# YDR090C Uncharacterized membrane protein YDR090C, Saccharomyces cerevisiae [Q03193]

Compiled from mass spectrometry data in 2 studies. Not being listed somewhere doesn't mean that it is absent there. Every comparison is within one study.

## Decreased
  desiccated and rehydrated soluble fraction vs total lysate, in clarified lysate of Saccharomyces cerevisiae BY4742 cells from log-phase culture: 7.5× (n=3)

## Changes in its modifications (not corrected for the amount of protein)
  S229 phosphorylation (Q03193): starvation vs exponential growth, in Saccharomyces cerevisiae BY4741 cells: quantified only in Exponential (n=2)
  S248 phosphorylation (Q03193): starvation vs exponential growth, in Saccharomyces cerevisiae BY4741 cells: quantified only in Exponential (n=2)
  S306 and/or S309 phosphorylation (Q03193): starvation vs exponential growth, in Saccharomyces cerevisiae BY4741 cells: quantified only in Exponential (n=2)